Candida albicans PGA45 Predicted GPI-anchored protein 45

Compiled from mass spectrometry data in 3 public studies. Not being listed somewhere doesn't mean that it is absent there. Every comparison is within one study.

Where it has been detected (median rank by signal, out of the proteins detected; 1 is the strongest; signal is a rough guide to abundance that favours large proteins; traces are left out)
cultured cells	#1300 of 3600 (3 studies, 430 to 1600)

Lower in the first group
Spider medium vs YNB minimal medium — Candida albicans SC5314 cells — 10-fold (n=4)
gid5 deletion vs wild type — Candida albicans cells — 1.6-fold (n=3)